## Mus musculus Hoxb13 – Homeobox protein Hox-B13

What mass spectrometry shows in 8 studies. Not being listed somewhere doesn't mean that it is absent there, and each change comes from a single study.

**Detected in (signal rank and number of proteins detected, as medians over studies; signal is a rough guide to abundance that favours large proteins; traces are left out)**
• intestinal epithelial cells  rank 1500 of 7300 (1 study)
• intestinal crypts  rank 1600 of 4100 (1 study)
• colon  rank 3400 of 6800 (2 studies, 2000 to 4800)
• distal colon  rank 3700 of 6000 (1 study)
• colon epithelium (Mus musculus with Citrobacter rodentium)  rank 4000 of 6300 (1 study)
• posterior presomitic mesoderm  rank 4600 of 7400 (1 study)
• anterior presomitic mesoderm  rank 5000 of 7800 (1 study)

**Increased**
• intestinal crypts from 100-day-old Apc+/Min mice | Stard7 intestinal epithelial knockout vs Stard7 floxed control, in Apc+/Min mice | 1.9× (n=5)

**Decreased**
• EpCAM+ colonic epithelial cells sorted from distal colon of C57BL/6 mice | wild-type C. rodentium-attached cells (6 dpi) vs uninfected | 1.5× (n=3)